**At5g53540 P-loop containing nucleoside triphosphate hydrolases superfamily protein in Arabidopsis thaliana**

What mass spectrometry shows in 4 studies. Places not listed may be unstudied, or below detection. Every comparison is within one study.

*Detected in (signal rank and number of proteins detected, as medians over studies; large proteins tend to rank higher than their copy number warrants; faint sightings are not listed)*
• seedling (Arabidopsis thaliana with Actinacidiphila bryophytorum) | no. 920 of 2400 (1 study)
• seedling (Arabidopsis thaliana with Actinacidiphila cocklensis) | no. 940 of 2400 (1 study)
• whole plant | no. 2600 of 4300 (1 study)

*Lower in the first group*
• nitrogen starvation vs control with nitrogen [Arabidopsis thaliana Col-0 plants]: 1.5x (n=4)

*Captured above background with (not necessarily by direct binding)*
• AHA-labelled click enrichment vs no-AHA control [click-enriched newly synthesized proteins from Arabidopsis thaliana seedlings]: 3.4x (n=4)